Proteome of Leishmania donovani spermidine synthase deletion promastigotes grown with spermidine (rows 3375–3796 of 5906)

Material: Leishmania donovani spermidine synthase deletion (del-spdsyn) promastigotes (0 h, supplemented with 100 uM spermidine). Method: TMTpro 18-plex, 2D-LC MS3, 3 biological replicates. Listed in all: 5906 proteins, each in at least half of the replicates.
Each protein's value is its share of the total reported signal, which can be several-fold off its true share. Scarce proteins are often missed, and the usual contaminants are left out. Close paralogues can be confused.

rank,gene,description,amount (ppm)
3375,LDBPK_090870,AAA domain-containing protein,27
3376,LDBPK_030200,"Protein kinase, putative",26
3377,LDBPK_201580,Cell division cycle protein-like protein,26
3378,LDBPK_091160,Uncharacterized protein,26
3379,LDBPK_151440,Uncharacterized protein,26
3380,LDBPK_331240,"33 kDa inner dynein arm light chain, axonemal, putative",26
3381,LDBPK_280250,"Propionyl-coa carboxylase beta chain, putative",26
3382,LDBPK_180070,DZANK-type domain-containing protein,26
3383,LDBPK_260520,Galactofuranosyltransferase lpg1-like protein,26
3384,LDBPK_171400,Uncharacterized protein,26
3385,LDBPK_353050,Uncharacterized protein,26
3386,LDBPK_311920,Mannosyltransferase-like protein,26
3387,LDBPK_180970,Uncharacterized protein,26
3388,LDBPK_270210,Uncharacterized protein,26
3389,LDBPK_251710,Uncharacterized protein,26
3390,LDBPK_141100,DUF202 domain-containing protein,26
3391,LDBPK_040590,Ankyrin repeats (3 copies) family protein,26
3392,LDBPK_362710,Glycerophosphocholine phosphodiesterase,26
3393,LDBPK_130810,Axonemal dynein light chain family protein,26
3394,LDBPK_091350,Kelch motif family protein,26
3395,LDBPK_312780,3'-5' exonuclease family protein,26
3396,LDBPK_366450,Uncharacterized protein,26
3397,LDBPK_212120,SET domain-containing protein,26
3398,LDBPK_140080,Uncharacterized protein,26
3399,LDBPK_201720,"Aminoacylase, putative",26
3400,LDBPK_342910,Uncharacterized protein,26
3401,LDBPK_320980,Uncharacterized protein,26
3402,LDBPK_161730,Nop domain-containing protein,26
3403,LDBPK_362590,Uncharacterized protein,26
3404,LDBPK_342390,Uncharacterized protein,26
3405,LDBPK_272410,"Protein kinase, putative",26
3406,LDBPK_333310,Uncharacterized protein,26
3407,LDBPK_210870,Ras-related protein Rab-21,26
3408,LDBPK_343110,Cytochrome p450-like protein,26
3409,LDBPK_262200,Uncharacterized protein,26
3410,LDBPK_051210,Surface antigen-like protein,26
3411,LDBPK_340030,"Protein kinase, putative",26
3412,LDBPK_191430,TATA box-binding protein-like 1,26
3413,LDBPK_110270,NADH-cytochrome b5 reductase-like protein,26
3414,LDBPK_302110,Uncharacterized protein,26
3415,CGC21_25510,Deoxyhypusine synthase family protein,26
3416,LDBPK_283160,"Sodium/sulphate symporter, putative",26
3417,LDBPK_300530,Uncharacterized protein,26
3418,LDBPK_151230,"Nucleoside transporter 1, putative",26
3419,LDBPK_201540,Uncharacterized protein,26
3420,LDBPK_320560,Uncharacterized protein,26
3421,LDBPK_351970,Uncharacterized protein,26
3422,LDBPK_351960,UBX domain-containing protein,26
3423,LDBPK_260360,"TPR repeat/Tetratricopeptide repeat, putative",26
3424,LDBPK_171590,Uncharacterized protein,26
3425,LDBPK_170950,Uncharacterized protein,26
3426,LDBPK_324070,DNA helicase,26
3427,LDBPK_230830,Uncharacterized protein,26
3428,LDBPK_331340,Uncharacterized protein,26
3429,LDBPK_151360,Uncharacterized protein,26
3430,LDBPK_342720,Uncharacterized protein,26
3431,LDBPK_130220,"Small Rab GTP binding protein, putative",26
3432,LDBPK_220760,Uncharacterized protein,26
3433,LDBPK_292720,Uncharacterized protein,26
3434,LDBPK_352430,Uncharacterized protein,26
3435,LDBPK_060360,Uncharacterized protein,26
3436,LDBPK_231020,Uncharacterized protein,26
3437,LDBPK_060550,Uncharacterized protein,26
3438,LDBPK_130280,Non-specific serine/threonine protein kinase,26
3439,LDBPK_365090,Uncharacterized protein,26
3440,LDBPK_342860,Cilia- and flagella-associated protein 418,26
3441,LDBPK_111170,"60Kd inner membrane protein, putative",25
3442,LDBPK_190810,Vps53_N domain-containing protein,25
3443,LDBPK_331830,Mitochondrial RNA binding complex 1 subunit,25
3444,LDBPK_010270,Thioredoxin,25
3445,LDBPK_331570,Uncharacterized protein,25
3446,LDBPK_150280,"Nonspecific lipid-transfer protein, putative",25
3447,LDBPK_050070,Dynein light chain,25
3448,LDBPK_090390,"Ubiqitin hydrolase, putative",25
3449,LDBPK_310570,Uncharacterized protein,25
3450,LDBPK_251610,Uncharacterized protein,25
3451,LDBPK_131180,GPN-loop GTPase,25
3452,LDBPK_360360,Ribonuclease,25
3453,LDBPK_252240,BRO1 domain-containing protein,25
3454,LDBPK_341940,Uncharacterized protein,25
3455,LDBPK_282380,"2,3-bisphosphoglycerate-independent phosphoglycerate mutase-like",25
3456,LDBPK_020390,Uncharacterized protein,25
3457,LDBPK_342580,Methyltransferase-like protein,25
3458,LDBPK_330080,Uncharacterized protein,25
3459,LDBPK_367130,4HBT domain-containing protein,25
3460,LDBPK_330610,Nkap_C domain-containing protein,25
3461,LDBPK_355380,bVLRF1 domain-containing protein,25
3462,LDBPK_300670,Uncharacterized protein,25
3463,LDBPK_342490,Uncharacterized protein,25
3464,LDBPK_091290,Uncharacterized protein,25
3465,LDBPK_300060,Hypothetical_protein_conserved,25
3466,LDBPK_090480,RING-type domain-containing protein,25
3467,LDBPK_332190,"Protein kinase, putative",25
3468,LDBPK_311520,Uncharacterized protein,25
3469,LDBPK_241760,SET domain-containing protein,25
3470,LDBPK_350700,Tetratricopeptide repeat family protein,25
3471,LDBPK_342980,Uncharacterized protein,25
3472,LDBPK_201570,DUF4456 domain-containing protein,25
3473,LDBPK_010520,"Fatty acyl CoA synthetase 2, putative",25
3474,LDBPK_290830,Uncharacterized protein,25
3475,LDBPK_260660,t-SNARE coiled-coil homology domain-containing protein,25
3476,LDBPK_090830,Cilia- and flagella-associated protein 299,25
3477,LDBPK_241800,"Protein kinase, putative",25
3478,LDBPK_250300,Diphthamide synthase,25
3479,LDBPK_292390,PlsC domain-containing protein,25
3480,LDBPK_061320,"Pteridine transporter, putative",25
3481,LDBPK_320530,Uncharacterized protein,25
3482,LDBPK_312630,Uncharacterized protein,25
3483,LDBPK_322700,"GPI transamidase component Tta1, putative",25
3484,LDBPK_180360,"GPI-anchor transamidase subunit 8 (GPI8), putative",25
3485,LDBPK_282520,Uncharacterized protein,25
3486,LDBPK_332580,Uncharacterized protein,25
3487,LDBPK_150540,"Ecotin, putative",25
3488,LDBPK_352030,"Ankyrin repeat protein, putative",25
3489,LDBPK_151640,Condensin complex subunit 1,25
3490,LDBPK_302420,Pre-mRNA cleavage complex II Clp1-like protein,25
3491,LDBPK_330820,Uncharacterized protein,25
3492,LDBPK_322160,"Ras-related protein rab-2a, putative",25
3493,LDBPK_311460,Pentamidine resistance protein 1,25
3494,LDBPK_141390,Uncharacterized protein,25
3495,LDBPK_300010,AB hydrolase-1 domain-containing protein,25
3496,LDBPK_342700,"Selenocysteine-specific elongation factor, putative",25
3497,LDBPK_160040,Uncharacterized protein,25
3498,LDBPK_040830,Uncharacterized protein,24
3499,LDBPK_291270,Uncharacterized protein,24
3500,LDBPK_191660,Autophagy-related protein,24
3501,LDBPK_280480,RNA-editing substrate-binding complex 6 protein domain-containing protein,24
3502,LDBPK_170700,ACB domain-containing protein,24
3503,LDBPK_333210,Tyrosyl-DNA phosphodiesterase-like protein,24
3504,LDBPK_181310,CTP:phosphoethanolamine cytidylyltransferase,24
3505,LDBPK_271340,Uncharacterized protein,24
3506,LDBPK_280020,Uncharacterized protein,24
3507,LDBPK_343350,Uncharacterized protein,24
3508,LDBPK_100190,Uncharacterized protein,24
3509,LDBPK_180650,"Serine/threonine kinase-like protein, putative",24
3510,LDBPK_160010,Anti-silencing protein a-like protein,24
3511,LDBPK_241360,Uncharacterized protein,24
3512,LDBPK_220290,MRH domain-containing protein,24
3513,LDBPK_171060,PDEase domain-containing protein,24
3514,LDBPK_366720,CID domain-containing protein,24
3515,LDBPK_171160,Hydrolase-like protein,24
3516,LDBPK_252190,Uncharacterized protein,24
3517,LDBPK_241900,Uncharacterized protein,24
3518,LDBPK_323720,Robl_LC7 domain-containing protein,24
3519,LDBPK_201410,"Pumilio protein, putative",24
3520,LDBPK_350980,Cupin-like domain family protein,24
3521,LDBPK_200240,Uncharacterized protein,24
3522,LDBPK_262470,Uncharacterized protein,24
3523,LDBPK_010130,Uncharacterized protein,24
3524,LDBPK_333260,Uncharacterized protein,24
3525,LDBPK_310650,Uncharacterized protein,24
3526,LDBPK_160970,Uncharacterized protein,24
3527,LDBPK_270070,Uncharacterized protein,24
3528,LDBPK_160200,Uncharacterized protein,24
3529,LDBPK_312360,Phosphatidylethanolamine N-methyltransferase,24
3530,LDBPK_260230,Uncharacterized protein,24
3531,LDBPK_252540,"Aminopeptidase P1, putative",24
3532,LDBPK_281170,Uncharacterized protein,24
3533,LDBPK_200570,Cytidyltransferase-like domain-containing protein,24
3534,LDBPK_020540,"Protein kinase, putative",24
3535,LDBPK_211850,Uncharacterized protein,24
3536,LDBPK_150670,"Galactose oxidase, central domain family protein",24
3537,LDBPK_341890,Uncharacterized protein,24
3538,LDBPK_150110,Uncharacterized protein,23
3539,LDBPK_362470,"Short-chain dehydrogenase, putative",23
3540,LDBPK_291300,Uncharacterized protein,23
3541,LDBPK_322380,"ATP-dependent RNA helicase, putative",23
3542,LDBPK_321870,Uncharacterized protein,23
3543,LDBPK_262070,"SUMO1/Ulp2, putative",23
3544,LDBPK_240470,"Ubiquitin-activating enzyme, putative",23
3545,LDBPK_352570,Uncharacterized protein,23
3546,LDBPK_262210,Uncharacterized protein,23
3547,LDBPK_231780,RING-type domain-containing protein,23
3548,LDBPK_331630,"Elongation factor 1-gamma, putative",23
3549,LDBPK_030450,Integral membrane protein,23
3550,LDBPK_323670,"RNA-binding, protein, putative",23
3551,LDBPK_010220,"Cyclophilin type peptidyl-prolyl cis-trans isomerase, putative",23
3552,LDBPK_270490,Uncharacterized protein,23
3553,LDBPK_191180,CHCH domain-containing protein,23
3554,EXTRA_0002,[Puromycin] N-acetyltransferase sequence from SR translation [1-600],23
3555,LDBPK_355390,Uncharacterized protein,23
3556,LDBPK_211370,Uncharacterized protein,23
3557,LDBPK_343330,PDCD2_C domain-containing protein,23
3558,LDBPK_070770,"Protein kinase, putative",23
3559,LDBPK_090940,"Phospholipid transporting ATPase-like protein, putative",23
3560,LDBPK_360460,"Transcription factor IIa, putative",23
3561,LDBPK_321190,Uncharacterized protein,23
3562,LDBPK_090720,"Prefoldin subunit 2, putative",23
3563,LDBPK_130150,Uncharacterized protein,23
3564,LDBPK_252180,"RNA triphosphatase, putative",23
3565,LDBPK_251430,GPN-loop GTPase 3,23
3566,LDBPK_343410,Metallophos domain-containing protein,23
3567,LDBPK_342090,Uncharacterized protein,23
3568,LDBPK_322580,SAM_MT_RSMB_NOP domain-containing protein,23
3569,LDBPK_252270,Molybdopterin_guanine_dinucleotide_synthesis_prot ein_B_putative/Pfam:PF03205,23
3570,LDBPK_250480,Kringle domain-containing protein,23
3571,LDBPK_366980,Cytochrome b5 heme-binding domain-containing protein,23
3572,LDBPK_080850,ribonuclease Z,23
3573,LDBPK_130370,Uncharacterized protein,23
3574,LDBPK_110020,"Endoplasmic Reticulum-Golgi Intermediate Compartment (ERGIC)/Endoplasmic reticulum vesicle transporter, putative",23
3575,LDBPK_110760,Uncharacterized protein,23
3576,LDBPK_361350,Gem-associated protein 2,23
3577,LDBPK_292670,Uncharacterized protein,23
3578,LDBPK_230680,tRNA-binding domain-containing protein,23
3579,LDBPK_110150,Uncharacterized protein,23
3580,LDBPK_242190,Uncharacterized protein,23
3581,LDBPK_260560,"Spliced leader RNA PSE-promoter transcription factor, putative",23
3582,LDBPK_240890,Emp24/gp25L/p24 family/GOLD protein,23
3583,LDBPK_261710,"Protein kinase, putative",23
3584,LDBPK_344040,Uncharacterized protein,23
3585,LDBPK_160840,Uncharacterized protein,23
3586,LDBPK_282180,Protein DPCD,23
3587,LDBPK_352960,Uncharacterized protein,23
3588,LDBPK_340180,Uncharacterized protein,23
3589,LDBPK_090490,Hypothetical tetratricopeptide repeat protein,23
3590,LDBPK_300630,"Nitrate reductase, putative",23
3591,LDBPK_050790,Mitochondrial glycoprotein,23
3592,LDBPK_311730,Uncharacterized protein,23
3593,LDBPK_071050,"Protein kinase, putative",23
3594,LDBPK_281920,Uncharacterized protein,23
3595,LDBPK_323970,Hypothetical_protein_conserved,23
3596,LDBPK_300280,LIM zinc-binding domain-containing protein,23
3597,LDBPK_272470,DNA-directed RNA polymerase III subunit RPC3,23
3598,LDBPK_360760,"MP18 RNA editing complex protein, putative",23
3599,LDBPK_350250,Uncharacterized protein,23
3600,LDBPK_210330,"Protein kinase, putative",22
3601,LDBPK_322120,Uncharacterized protein,22
3602,LDBPK_343740,"Expression site-associated protein 5 (ESAG5), putative",22
3603,LDBPK_211720,Uncharacterized protein,22
3604,LDBPK_366160,"Choline/ethanolamine phosphotransferase (CEPT), putative",22
3605,LDBPK_241120,"Pre-mRNA splicing factor, putative",22
3606,LDBPK_070830,Uncharacterized protein,22
3607,LDBPK_131610,Uncharacterized protein,22
3608,LDBPK_210030,Methyltransferase-like protein,22
3609,LDBPK_270480,"ATP-binding cassette protein subfamily D, member 1, putative",22
3610,LDBPK_020210,Glycosyltransferase (GlcNAc) family protein,22
3611,LDBPK_323120,DNA helicase,22
3612,LDBPK_367290,Delta8 fatty acid desaturase-like protein,22
3613,LDBPK_070570,QA-SNARE protein putative,22
3614,LDBPK_201500,Ubiquitin-like domain-containing protein,22
3615,LDBPK_291900,2-(3-amino-3-carboxypropyl)histidine synthase subunit 1,22
3616,LDBPK_271280,Uncharacterized protein,22
3617,LDBPK_270300,Acyl carrier protein,22
3618,LDBPK_322500,Aquaporin-like protein,22
3619,LDBPK_131440,Uncharacterized protein,22
3620,LDBPK_303300,"ATP-dependent RNA helicase, putative",22
3621,LDBPK_250180,Uncharacterized protein,22
3622,LDBPK_191620,"ATP-dependent zinc metallopeptidase, putative",22
3623,LDBPK_191650,"Potassium voltage-gated channel, putative",22
3624,LDBPK_220540,Prefoldin 5-like protein,22
3625,LDBPK_110920,PUB domain-containing protein,22
3626,LDBPK_070760,"40S ribosomal protein S9, putative",22
3627,LDBPK_160260,Protein tyrosine phosphatase-likie protein,22
3628,LDBPK_342850,"Protein kinase, putative",22
3629,LDBPK_332230,"Phosphoglycerate mutase, putative",22
3630,LDBPK_040490,NTP_transf_2 domain-containing protein,22
3631,LDBPK_362960,Uncharacterized protein,22
3632,LDBPK_170510,J domain-containing protein,22
3633,LDBPK_040140,Uncharacterized protein,22
3634,LDBPK_365910,DAO domain-containing protein,22
3635,LDBPK_352850,Hydrolase_4 domain-containing protein,22
3636,LDBPK_141090,Uncharacterized protein,22
3637,LDBPK_262530,Uncharacterized protein,22
3638,LDBPK_060960,"2,4-dienoyl-coa reductase-like protein",22
3639,LDBPK_201520,Uncharacterized protein,22
3640,LDBPK_281740,Uncharacterized protein,22
3641,LDBPK_251550,Rab3 GTPase-activating protein catalytic subunit,22
3642,LDBPK_240590,Hypothetical predicted transmembrane protein,22
3643,LDBPK_260900,Uncharacterized protein,22
3644,LDBPK_070080,Uncharacterized protein,22
3645,LDBPK_363090,Non-specific serine/threonine protein kinase,22
3646,LDBPK_091100,"Phospholipid:diacylglycerol acyltransferase, putative",22
3647,LDBPK_200850,Cytochrome c oxidase assembly factor-like protein,22
3648,LDBPK_061050,Uncharacterized protein,22
3649,LDBPK_161440,Uncharacterized protein,22
3650,LDBPK_010010,Uncharacterized protein,22
3651,LDBPK_361620,Leucine rich repeat family protein,22
3652,LDBPK_261450,CAAX farnesyltransferase subunit beta,22
3653,LDBPK_310920,"KIAA1430-like, putative",22
3654,LDBPK_303770,"CPSF-domain protein, putative",22
3655,LDBPK_110170,3-PAP domain-containing protein,22
3656,LDBPK_190430,Uncharacterized protein,22
3657,LDBPK_342380,Uncharacterized protein,22
3658,LDBPK_181070,"Calpain-like cysteine peptidase, putative",22
3659,LDBPK_300750,Hypothetical_protein_conserved,22
3660,LDBPK_330150,Ankyrin repeats (3 copies) family protein,22
3661,LDBPK_091000,O-phosphoseryl-tRNA(Sec) selenium transferase,21
3662,LDBPK_330230,Uncharacterized protein,21
3663,LDBPK_010340,Uncharacterized protein,21
3664,LDBPK_070630,CLP1_P domain-containing protein,21
3665,LDBPK_241320,WASH complex subunit 7 family protein,21
3666,LDBPK_150760,"Flavoprotein monooxygenase, putative",21
3667,LDBPK_271290,"Protein kinase, putative",21
3668,LDBPK_251510,Peptide chain release factor-like protein,21
3669,LDBPK_130130,Kinesin-like protein,21
3670,LDBPK_250140,Uncharacterized protein,21
3671,LDBPK_364920,Uncharacterized protein,21
3672,LDBPK_140040,Bifunctional helicase and thymine dioxygenase JBP2,21
3673,LDBPK_241690,Uncharacterized protein,21
3674,LDBPK_322560,Tetratricopeptide repeat family protein,21
3675,LDBPK_271730,"GTP binding protein, putative",21
3676,LDBPK_300400,Hydrolase_4 domain-containing protein,21
3677,LDBPK_291140,"KU70 protein, putative",21
3678,LDBPK_111340,Uncharacterized protein,21
3679,LDBPK_354260,Uncharacterized protein,21
3680,LDBPK_251860,ATP-grasp domain family protein,21
3681,LDBPK_150630,Uncharacterized protein,21
3682,LDBPK_171360,SSD domain-containing protein,21
3683,LDBPK_120470,WW domain-containing protein,21
3684,LDBPK_323910,Phosphopyruvate hydratase,21
3685,LDBPK_350560,"Phosphatidylinositol-4-phosphate 5-kinase-like, putative",21
3686,LDBPK_367310,Uncharacterized protein,21
3687,LDBPK_364410,LDB19 domain-containing protein,21
3688,LDBPK_321090,Maf-like family protein,21
3689,LDBPK_131080,Outer arm dynein-like protein,21
3690,LDBPK_060330,Uncharacterized protein,21
3691,LDBPK_271740,"Dual specificity phosphatase, catalytic domain family protein",21
3692,LDBPK_262140,Uncharacterized protein,21
3693,LDBPK_320690,"Centrin, putative",21
3694,LDBPK_130820,Glycosyltransferase family-like protein,21
3695,LDBPK_271190,RNase III domain-containing protein,21
3696,LDBPK_291980,Uncharacterized protein,21
3697,LDBPK_190160,Integral membrane protein,21
3698,LDBPK_290850,Uncharacterized protein,21
3699,LDBPK_354420,PGAP1-like family protein,21
3700,LDBPK_271970,"Ribonucleoside-diphosphate reductase small chain, putative",21
3701,LDBPK_220960,"Adaptor complex AP-1 medium subunit, putative",21
3702,LDBPK_303400,Uncharacterized protein,21
3703,LDBPK_282740,MYND-type domain-containing protein,21
3704,LDBPK_040300,"Beta-fructofuranosidase, putative",21
3705,LDBPK_341530,"Tyrosine phosphatase isoform, putative",21
3706,LDBPK_312470,Zinc transporter-like protein,21
3707,LDBPK_061340,Protoporphyrinogen oxidase-like protein,21
3708,LDBPK_080490,Uncharacterized protein,21
3709,LDBPK_010040,GYF domain-containing protein,21
3710,LDBPK_261380,Guanine nucleotide-binding protein subunit beta-like protein,21
3711,LDBPK_260480,DNA polymerase sigma-like protein,21
3712,LDBPK_282570,tRNA (adenine(58)-N(1))-methyltransferase,21
3713,LDBPK_070390,Uncharacterized protein,21
3714,LDBPK_321770,"Protein phosphatase 2C, putative",21
3715,LDBPK_340140,Malate dehydrogenase,21
3716,LDBPK_040130,"Exosome complex exonuclease RRP40, putative",21
3717,LDBPK_320960,Protein phosphatase methylesterase 1,21
3718,LDBPK_252320,PH-like domain-containing protein,21
3719,LDBPK_332800,CCHC-type domain-containing protein,21
3720,LDBPK_030090,"Cytochrome c oxidase assembly protein, putative",21
3721,LDBPK_354900,Hypothetical_protein_conserved,21
3722,LDBPK_303280,Uncharacterized protein,20
3723,LDBPK_200770,Uncharacterized protein,20
3724,LDBPK_200370,Uncharacterized protein,20
3725,LDBPK_240820,Uncharacterized protein,20
3726,LDBPK_010460,Uncharacterized protein,20
3727,LDBPK_343700,Uncharacterized protein,20
3728,LDBPK_323630,Uncharacterized protein,20
3729,LDBPK_262640,FAD_binding_3 domain-containing protein,20
3730,LDBPK_010400,Dymeclin,20
3731,LDBPK_343720,Uncharacterized protein,20
3732,LDBPK_280810,"DNA repair protein, putative",20
3733,LDBPK_050650,Leucine Rich repeat family protein,20
3734,LDBPK_302410,Uncharacterized protein,20
3735,LDBPK_210790,Uncharacterized protein,20
3736,LDBPK_354710,Coiled-coil domain-containing protein 86,20
3737,LDBPK_120600,Uncharacterized protein,20
3738,LDBPK_110420,"Chromatin binding protein, putative",20
3739,LDBPK_150260,Guanine nucleotide-binding protein subunit beta-like protein,20
3740,LDBPK_365500,Endonuclease/exonuclease protein-like protein,20
3741,LDBPK_060570,Uncharacterized protein,20
3742,LDBPK_365290,Uncharacterized protein,20
3743,LDBPK_365260,Uncharacterized protein,20
3744,LDBPK_344100,Defective in cullin neddylation protein,20
3745,LDBPK_081060,Uncharacterized protein,20
3746,LDBPK_331110,Alpha/beta hydrolase family protein,20
3747,LDBPK_354650,60Kd inner membrane family protein,20
3748,LDBPK_261270,JmjC domain-containing protein,20
3749,LDBPK_160930,"Flagellar calcium-binding protein, putative",20
3750,LDBPK_250490,Myosin head (Motor domain) family protein,20
3751,LDBPK_010020,Nocturnin,20
3752,LDBPK_351410,RRM domain-containing protein,20
3753,LDBPK_270420,"Heat shock protein DNAJ, putative",20
3754,LDBPK_220011,mRNA (guanine-N(7))-methyltransferase,20
3755,LDBPK_200480,Uncharacterized protein,20
3756,LDBPK_290210,"SNF2 family N-terminal domain/Helicase conserved C-terminal domain containing protein, putative",20
3757,LDBPK_300160,Rubis-subs-bind domain-containing protein,20
3758,LDBPK_280440,"HIT zinc finger/Zinc finger C-x8-C-x5-C-x3-H type (And similar), putative",20
3759,LDBPK_320230,Transmembrane protein,20
3760,LDBPK_333070,Uncharacterized protein,20
3761,LDBPK_280410,Phosphoadenosine phosphosulfate reductase-like protein,20
3762,LDBPK_160770,Uncharacterized protein,20
3763,LDBPK_302120,Uncharacterized protein,20
3764,LDBPK_364170,CDC73_C domain-containing protein,20
3765,LDBPK_270540,Cyclic nucleotide-binding domain-containing protein,20
3766,LDBPK_090710,tRNA(Phe) 7-((3-amino-3-carboxypropyl)-4-demethylwyosine(37)-N(4))-methyltransferase,20
3767,LDBPK_300090,Chromatin target of PRMT1 protein C-terminal domain-containing protein,20
3768,LDBPK_020550,Uncharacterized protein,20
3769,LDBPK_010620,Rab-GTPase-TBC domain family protein,20
3770,LDBPK_341850,Uncharacterized protein,20
3771,LDBPK_363380,"Oxidoreductase, putative",20
3772,LDBPK_190010,t-SNARE coiled-coil homology domain-containing protein,20
3773,LDBPK_061100,Fe2OG dioxygenase domain-containing protein,20
3774,LDBPK_350910,Uncharacterized protein,20
3775,LDBPK_362290,Dynein light chain,20
3776,LDBPK_160060,Helicase C-terminal domain-containing protein,20
3777,LDBPK_251320,NPL4 domain-containing protein,20
3778,LDBPK_350690,Uncharacterized protein,20
3779,LDBPK_231580,Uncharacterized protein,20
3780,LDBPK_252120,Uncharacterized protein,20
3781,LDBPK_260300,"6-phosphofructo-2-kinase/fructose-2,6-biphospha ta se1-like protein",20
3782,LDBPK_341810,Uncharacterized protein,20
3783,LDBPK_150440,Asparaginase,20
3784,LDBPK_360100,Uncharacterized protein,20
3785,LDBPK_181450,Uncharacterized protein,20
3786,LDBPK_351710,PPIase cyclophilin-type domain-containing protein,20
3787,LDBPK_281820,Uncharacterized protein,20
3788,LDBPK_301730,Uncharacterized protein,20
3789,LDBPK_231490,C2-C2_1 domain-containing protein,19
3790,LDBPK_363450,Macro domain family protein,19
3791,LDBPK_354140,Uncharacterized protein,19
3792,LDBPK_323860,Uncharacterized protein,19
3793,LDBPK_140850,Uncharacterized protein,19
3794,LDBPK_341240,"Putative ACR, YggU family, putative",19
3795,LDBPK_050940,Uncharacterized protein,19
3796,LDBPK_171410,Methyltranfer_dom domain-containing protein,19